== Toxoplasma gondii TGGT1_211260 rhoptry kinase family protein ROP26 (incomplete catalytic triad) ==

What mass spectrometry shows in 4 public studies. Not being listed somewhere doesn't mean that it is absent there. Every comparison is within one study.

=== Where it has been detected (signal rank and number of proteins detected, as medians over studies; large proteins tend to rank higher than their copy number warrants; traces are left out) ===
- tachyzoites  rank 700 of 4400 (3 studies, 630 to 840)
- cultured cells  rank 590 of 2600 (1 study)

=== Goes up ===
- iron depletion (deferoxamine) vs control, in Toxoplasma gondii GT1 tachyzoites purified from infected human foreskin fibroblast cultures: 1.9× (n=3)